**Vitis vinifera VITISV_016685, Dienelactone hydrolase domain-containing protein [A5B3K8]**

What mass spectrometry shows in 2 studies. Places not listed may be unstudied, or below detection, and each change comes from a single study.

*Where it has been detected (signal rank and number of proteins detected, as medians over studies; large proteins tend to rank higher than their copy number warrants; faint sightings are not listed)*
- berry skin: rank 580 of 1000 (1 study)
- leaf: rank 1100 of 2900 (1 study)
- leaf (Vitis vinifera with Grapevine red blotch virus): rank 1700 of 3000 (1 study)